**Proteome of exponential-phase Pseudomonas aeruginosa PA14 in RPMI 1640 with 10% LB (rows 1–196 of 2157)**

Pseudomonas aeruginosa strain UCBPP-PA14, an opportunistic human pathogen, was grown in RPMI 1640 supplemented with 10% Luria broth. This medium is meant to mimic the nutrient-poor conditions of host tissue. These are the control cultures: sterile water was added during exponential growth, and the cells were pelleted and lysed 20 minutes later.

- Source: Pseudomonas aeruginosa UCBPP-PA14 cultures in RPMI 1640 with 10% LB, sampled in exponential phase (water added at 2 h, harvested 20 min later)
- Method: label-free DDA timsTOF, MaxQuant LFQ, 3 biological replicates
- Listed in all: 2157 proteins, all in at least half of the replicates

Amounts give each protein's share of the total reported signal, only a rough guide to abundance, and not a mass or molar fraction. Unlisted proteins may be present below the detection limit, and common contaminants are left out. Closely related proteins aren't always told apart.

- sucC Succinate--CoA ligase [ADP-forming] subunit beta [Q02K73] | 15000 ppm
- groES Co-chaperonin GroES [Q02H54] | 11000 ppm
- rplY Large ribosomal subunit protein bL25 [Q02G03] | 9300 ppm
- etfA Electron transfer flavoprotein alpha-subunit [A0A0H2ZD42] | 9100 ppm
- dppA3 Di/tripeptide-binding protein 3 [A0A0H2ZGN2] | 8300 ppm
- sucD Succinate--CoA ligase [A0A0H2Z828] | 8300 ppm
- fusA1 Elongation factor G [A0A0H2ZGD8] | 7800 ppm
- aruC Acetylornithine aminotransferase [A0A0H2Z7L6] | 7700 ppm
- maeB Malic enzyme [A0A0H2ZIP4] | 6900 ppm
- efp Elongation factor P [Q02P14] | 6900 ppm
- ndk Nucleoside diphosphate kinase [Q02RW1] | 6800 ppm
- rplI Large ribosomal subunit protein bL9 [Q02F86] | 6700 ppm
- capB Cold acclimation protein B [A0A0H2ZDX1] | 6600 ppm
- tig Trigger factor [Q02KU3] | 6500 ppm
- groEL Chaperonin GroEL [Q02H55] | 6500 ppm
- hupB DNA-binding protein HU [A0A0H2Z9H8] | 6200 ppm
- sodB Superoxide dismutase [A0A0H2ZGT4] | 6000 ppm
- tsf Elongation factor Ts [Q02RC7] | 5600 ppm
- rpsE Small ribosomal subunit protein uS5 [Q02T63] | 5600 ppm
- dnaN Beta sliding clamp [A0A0H2ZIW1] | 5500 ppm
- PA14_29320 Putative NADH dehydrogenase, FAD-containing subunit [A0A0H2ZCE3] | 5500 ppm
- trxB1 Thioredoxin reductase [A0A0H2ZC61] | 5300 ppm
- PA14_05510 UPF0312 protein PA14_05510 [Q02TY9] | 5300 ppm
- tyrB Aminotransferase [A0A0H2ZDC3] | 5200 ppm
- fabD Malonyl CoA-acyl carrier protein transacylase [A0A0H2ZBT9] | 5100 ppm
- gltA Citrate synthase [A0A0H2Z9C6] | 5000 ppm
- ppiB Peptidyl-prolyl cis-trans isomerase [A0A0H2Z8N6] | 5000 ppm
- cspB Putative major cold shock protein [A0A0H2ZK92] | 4900 ppm
- etfB Electron transfer flavoprotein beta-subunit [A0A0H2ZBS5] | 4800 ppm
- ilvE Branched-chain-amino-acid aminotransferase [A0A0H2ZIA9] | 4800 ppm
- rpmF Large ribosomal subunit protein bL32 [Q02PD3] | 4800 ppm
- PA14_70480 Putative endoribonuclease L-PSP [A0A0H2ZI87] | 4800 ppm
- phhC Aminotransferase [A0A0H2Z637] | 4800 ppm
- fabB 3-oxoacyl-[acyl-carrier-protein] synthase 1 [Q02K94] | 4700 ppm
- dnaK Chaperone protein DnaK [Q02FR1] | 4700 ppm
- gabT 4-aminobutyrate aminotransferase [A0A0H2ZKQ4] | 4700 ppm
- rplV Large ribosomal subunit protein uL22 [Q02T75] | 4700 ppm
- PA14_05230 Probable cystathionine gamma-lyase [A0A0H2ZKV7] | 4600 ppm
- frr Ribosome-recycling factor [Q02RC5] | 4300 ppm
- secB Protein-export protein SecB [Q02EN8] | 4200 ppm
- lpdG Dihydrolipoyl dehydrogenase [A0A0H2Z9F5] | 4100 ppm
- braC Branched-chain amino acid transport protein BraC [A0A0H2Z7T0] | 4100 ppm
- fliC Flagellin [A0A0H2Z7X1] | 4000 ppm
- ybeJ Putative binding protein component of ABC transporter [A0A0H2Z7E7] | 3900 ppm
- metK S-adenosylmethionine synthase [Q02TL9] | 3900 ppm
- accD Acetyl-coenzyme A carboxylase carboxyl transferase subunit beta [Q02PS5] | 3800 ppm
- rplO Large ribosomal subunit protein uL15 [Q02T61] | 3800 ppm
- rplC Large ribosomal subunit protein uL3 [Q02T80] | 3800 ppm
- rpsA 30S ribosomal protein S1 [A0A0H2ZDD5] | 3700 ppm
- spuD Putrescine-binding periplasmic protein SpuD [Q02UB7] | 3700 ppm
- eno Enolase [Q02RA7] | 3700 ppm
- PA14_68360 Putative beta-ketoacyl synthase [A0A0H2ZIZ0] | 3700 ppm
- glcB Malate synthase G [Q02TT1] | 3600 ppm
- rplA Large ribosomal subunit protein uL1 [Q02T90] | 3600 ppm
- trxA Thioredoxin [A0A0H2ZIU3] | 3600 ppm
- aotJ Arginine/ornithine binding protein AotJ [A0A0H2Z7A1] | 3500 ppm
- rplK Large ribosomal subunit protein uL11 [Q02T91] | 3500 ppm
- PA14_11810 Putative aldehyde dehydrogenase [A0A0H2ZFS1] | 3500 ppm
- fabF1 3-oxoacyl-[acyl-carrier-protein] synthase 2 [A0A0H2ZD57] | 3400 ppm
- atoB Acetyl-CoA acetyltransferase [A0A0H2ZA83] | 3400 ppm
- rplX Large ribosomal subunit protein uL24 [Q02T69] | 3400 ppm
- rpsJ Small ribosomal subunit protein uS10 [Q02T81] | 3400 ppm
- rpsP Small ribosomal subunit protein bS16 [Q02RL8] | 3300 ppm
- chiC Chitinase [A0A0H2ZAZ1] | 3200 ppm
- purA Adenylosuccinate synthetase [Q02F80] | 3200 ppm
- rpsN Small ribosomal subunit protein uS14 [Q02T67] | 3200 ppm
- PA14_49410 Probable cold-shock protein [A0A0H2Z6Y0] | 3200 ppm
- ansB Glutaminase-asparaginase [A0A0H2Z7E2] | 3100 ppm
- glnA Glutamine synthetase [A0A0H2ZIV4] | 3100 ppm
- tktA Transketolase [A0A0H2ZKT8] | 3100 ppm
- asd Aspartate-semialdehyde dehydrogenase [A0A0H2ZDK9] | 3000 ppm
- mucD Periplasmic serine endoprotease DegP-like [A0A0H2Z7B2] | 3000 ppm
- dapD 2,3,4,5-tetrahydropyridine-2,6-dicarboxylate N-succinyltransferase [A0A0H2ZEK0] | 3000 ppm
- dppA4 Di/tripeptide-binding protein 4 [A0A0H2ZGV7] | 3000 ppm
- PA14_21175 Putative ABC-type phosphate/phosphonate transport system, periplasmic component [A0A0H2ZLM2] | 3000 ppm
- pckA Phosphoenolpyruvate carboxykinase (ATP) [Q02EH2] | 3000 ppm
- fabA 3-hydroxydecanoyl-[acyl-carrier-protein] dehydratase [Q02K95] | 3000 ppm
- tpx Thiol peroxidase [A0A0H2ZBU9] | 3000 ppm
- aruD N-succinylglutamate 5-semialdehyde dehydrogenase [A0A0H2Z7C1] | 2900 ppm
- rpsF Small ribosomal subunit protein bS6 [Q02F83] | 2900 ppm
- carB Carbamoyl-phosphate synthase large chain [A0A0H2ZHT6] | 2900 ppm
- rpsM Small ribosomal subunit protein uS13 [Q02T58] | 2900 ppm
- ilvC Ketol-acid reductoisomerase (NADP(+)) [Q02FX9] | 2800 ppm
- lpdV Dihydrolipoyl dehydrogenase [A0A0H2ZB32] | 2800 ppm
- PA14_27000 Putative methyl-accepting chemotaxis protein [A0A0H2ZCL3] | 2800 ppm
- purF Amidophosphoribosyltransferase [A0A0H2ZC62] | 2800 ppm
- dksA RNA polymerase-binding transcription factor DksA [A0A0H2ZHR6] | 2700 ppm
- pnp Polyribonucleotide nucleotidyltransferase [Q02FT2] | 2700 ppm
- rplF Large ribosomal subunit protein uL6 [Q02T65] | 2700 ppm
- rpmE Large ribosomal subunit protein bL31 [Q02EW8] | 2600 ppm
- pgk Phosphoglycerate kinase [Q02TL3] | 2600 ppm
- greA Transcription elongation factor GreA [A0A0H2ZHW6] | 2600 ppm
- guaB Inosine-5-monophosphate dehydrogenase [A0A0H2ZEW8] | 2500 ppm
- purE N5-carboxyaminoimidazole ribonucleotide mutase [A0A0H2ZJC8] | 2500 ppm
- ahcY Adenosylhomocysteinase [Q02TY0] | 2500 ppm
- fpr Ferredoxin--NADP reductase [A0A0H2ZE93] | 2500 ppm
- fabG 3-oxoacyl-[acyl-carrier-protein] reductase [A0A0H2ZD54] | 2500 ppm
- ahpC Alkyl hydroperoxide reductase C [A0A0H2ZE94] | 2500 ppm
- fur Ferric uptake regulation protein [A0A0H2ZHX0] | 2400 ppm
- fahA Fumarylacetoacetase [A0A0H2ZA54] | 2400 ppm
- accA Acetyl-coenzyme A carboxylase carboxyl transferase subunit alpha [Q02RB1] | 2400 ppm
- infC Translation initiation factor IF-3 [A0A0H2ZCH3] | 2400 ppm
- rpsO Small ribosomal subunit protein uS15 [Q02FT1] | 2400 ppm
- carA Carbamoyl-phosphate synthase small chain [A0A0H2ZHP2] | 2400 ppm
- tuf1 Elongation factor Tu [Q02T82] | 2400 ppm
- aroA 3-phosphoshikimate 1-carboxyvinyltransferase [A0A0H2ZDN7] | 2400 ppm
- rpsS Small ribosomal subunit protein uS19 [Q02T76] | 2400 ppm
- yadF Carbonic anhydrase [A0A0H2ZHI9] | 2300 ppm
- rpsK Small ribosomal subunit protein uS11 [Q02T57] | 2300 ppm
- PA14_04100 DUF4399 domain-containing protein [A0A0H2ZL15] | 2300 ppm
- ppa Inorganic pyrophosphatase [A0A0H2ZFK1] | 2300 ppm
- ssb Single-stranded DNA-binding protein [A0A0H2ZGD4] | 2300 ppm
- rplL Large ribosomal subunit protein bL12 [Q02T88] | 2300 ppm
- accC Biotin carboxylase [A0A0H2ZI43] | 2300 ppm
- dcd dCTP deaminase [Q02QW9] | 2200 ppm
- gcvP2 Glycine dehydrogenase (decarboxylating) [A0A0H2ZBD3] | 2200 ppm
- gap2 Glyceraldehyde-3-phosphate dehydrogenase-like protein [Q02PG5] | 2200 ppm
- ltaA L-threonine aldolase [A0A0H2ZJK0] | 2200 ppm
- glyA Serine hydroxymethyltransferase [A0A0H2ZH93] | 2200 ppm
- dut Deoxyuridine 5'-triphosphate nucleotidohydrolase [Q02E41] | 2200 ppm
- scoA 3-oxoadipate CoA-transferase [A0A0H2ZAG0] | 2200 ppm
- rplS Large ribosomal subunit protein bL19 [Q02RL5] | 2100 ppm
- PA14_31530 Putative acyl-CoA thiolase [A0A0H2ZAK2] | 2100 ppm
- putA Bifunctional protein PutA [A0A0H2Z6N1] | 2100 ppm
- purK N5-carboxyaminoimidazole ribonucleotide synthase [A0A0H2ZIH0] | 2000 ppm
- opgG Glucans biosynthesis protein G [Q02ET9] | 2000 ppm
- PA14_06600 Putative acyl-CoA dehydrogenase [A0A0H2ZLI5] | 2000 ppm
- ppsA Phosphoenolpyruvate synthase [Q02KR1] | 2000 ppm
- hemB Delta-aminolevulinic acid dehydratase [A0A0H2ZIV9] | 2000 ppm
- PA14_53000 Putative pterin-4-alpha-carbinolamine dehydratase [Q02I31] | 2000 ppm
- dppA1 Di/tripeptide-binding protein 1 [A0A0H2ZGV2] | 2000 ppm
- rplR Large ribosomal subunit protein uL18 [Q02T64] | 2000 ppm
- rpsH Small ribosomal subunit protein uS8 [Q02T66] | 2000 ppm
- hemL Glutamate-1-semialdehyde 2,1-aminomutase [Q02SE5] | 2000 ppm
- rpoA DNA-directed RNA polymerase subunit alpha [Q02T55] | 2000 ppm
- rplQ Large ribosomal subunit protein bL17 [Q02T54] | 2000 ppm
- aspA Aspartate ammonia-lyase [A0A0H2ZJ98] | 1900 ppm
- PA14_64840 Putative oxidoreductase [A0A0H2ZH69] | 1900 ppm
- rplJ Large ribosomal subunit protein uL10 [Q02T89] | 1900 ppm
- atpD ATP synthase subunit beta [Q02DF4] | 1900 ppm
- rplU Large ribosomal subunit protein bL21 [Q02GA9] | 1900 ppm
- tpiA Triosephosphate isomerase [Q02FS4] | 1900 ppm
- hepA RNA polymerase-associated protein RapA [A0A0H2ZCQ4] | 1900 ppm
- PA14_72640 Putative ABC transporter, periplasmic binding protein [A0A0H2ZIR4] | 1900 ppm
- ribH 6,7-dimethyl-8-ribityllumazine synthase [Q02SM0] | 1900 ppm
- rpsG Small ribosomal subunit protein uS7 [Q02T84] | 1900 ppm
- rpmB Large ribosomal subunit protein bL28 [Q02E46] | 1900 ppm
- gmhA Phosphoheptose isomerase [Q02H15] | 1900 ppm
- gabD Succinate-semialdehyde dehydrogenase, NADP-dependent activity [A0A0H2ZJR3] | 1800 ppm
- fumA Fumarate hydratase class I [A0A0H2ZFE6] | 1800 ppm
- fbpA Putative iron ABC transporter, periplasmic iron-binding protein [A0A0H2ZIS4] | 1800 ppm
- scoB 3-oxoadipate CoA-transferase [A0A0H2Z946] | 1800 ppm
- thrH Homoserine kinase [A0A0H2Z8K8] | 1800 ppm
- infA Translation initiation factor IF-1 [Q02NB1] | 1800 ppm
- edd Phosphogluconate dehydratase [A0A0H2ZDQ9] | 1800 ppm
- pilH Type IV pilus response regulator PilH [A0A0H2ZKW2] | 1800 ppm
- metZ O-succinylhomoserine sulfhydrylase [A0A0H2ZDH9] | 1800 ppm
- nusG Transcription termination/antitermination protein NusG [A0A0H2ZF93] | 1700 ppm
- hpt Putative hypoxanthine phosphoribosyltransferase [A0A0H2ZHJ4] | 1700 ppm
- idh Isocitrate dehydrogenase [A0A0H2ZC63] | 1700 ppm
- purD Phosphoribosylamine--glycine ligase [A0A0H2ZI48] | 1700 ppm
- rplB Large ribosomal subunit protein uL2 [Q02T77] | 1700 ppm
- arcA Arginine deiminase [A0A0H2ZIP3] | 1700 ppm
- rplW Large ribosomal subunit protein uL23 [Q02T78] | 1700 ppm
- serA 2-oxoglutarate reductase [A0A0H2ZKC4] | 1600 ppm
- adhA Alcohol dehydrogenase, zinc-containing [A0A0H2ZJM2] | 1600 ppm
- rplP Large ribosomal subunit protein uL16 [Q02T73] | 1600 ppm
- thrS Threonine--tRNA ligase [Q02NP1] | 1600 ppm
- dsbA Thiol:disulfide interchange protein DsbA [Q02DM0] | 1600 ppm
- argC N-acetyl-gamma-glutamyl-phosphate reductase [Q02TA4] | 1600 ppm
- astB N-succinylarginine dihydrolase [Q02I59] | 1600 ppm
- guaA GMP synthase [glutamine-hydrolyzing] [Q02RS2] | 1600 ppm
- nuh Nonspecific ribonucleoside hydrolase [A0A0H2ZJ79] | 1600 ppm
- folD Bifunctional protein FolD [Q02KT7] | 1600 ppm
- betB Betaine aldehyde dehydrogenase [Q02DY9] | 1600 ppm
- atpC ATP synthase epsilon chain [Q02DF5] | 1600 ppm
- rplE Large ribosomal subunit protein uL5 [Q02T68] | 1600 ppm
- rnk Nucleoside diphosphate kinase regulator [A0A0H2ZJ97] | 1500 ppm
- ttg2D Putative toluene tolerance protein [A0A0H2ZGS4] | 1500 ppm
- PA14_57130 Nucleotide-binding protein PA14_57130 [Q02H45] | 1500 ppm
- PA14_21220 UspA domain-containing protein [A0A0H2ZDQ2] | 1500 ppm
- glpK Glycerol kinase [A0A0H2ZEM7] | 1500 ppm
- pqsB PqsB [A0A0H2Z7K6] | 1500 ppm
- yfbQ Putative aminotransferase [A0A0H2ZCH6] | 1500 ppm
- proS Proline--tRNA ligase [Q02IB8] | 1500 ppm
- PA14_14390 Putative ABC-type transport protein, periplasmic c [A0A0H2ZE55] | 1500 ppm
- fabH-2 Putative 3-oxoacyl-(Acyl-carrier-protein) synthase III [A0A0H2ZDW4] | 1500 ppm
- azu Azurin [A0A0H2ZI65] | 1500 ppm
- mvaT Transcriptional regulator MvaT, P16 subunit [A0A0H2ZGN7] | 1500 ppm
- glnS Glutamine--tRNA ligase [Q02KT5] | 1400 ppm
- PA14_29590 Putative transcriptional regulator [A0A0H2ZC98] | 1400 ppm
- PA14_21010 Putative FAD-dependent monooxygenase [A0A0H2ZE06] | 1400 ppm
- acnA Aconitate hydratase [A0A0H2Z808] | 1400 ppm
- cysP Sulfate-binding protein of ABC transporter [A0A0H2Z953] | 1400 ppm
- argH Argininosuccinate lyase [Q02EA0] | 1400 ppm
- ileS Isoleucine--tRNA ligase [Q02GB7] | 1400 ppm

Central metabolism and protein synthesis dominate the top of the list: both subunits of succinyl-CoA ligase, the GroES/GroEL chaperonin, elongation factors and several ribosomal proteins. Several aminotransferases (aruC, tyrB, ilvE, phhC, gabT) rank highly, consistent with cells using the amino acids supplied by the medium.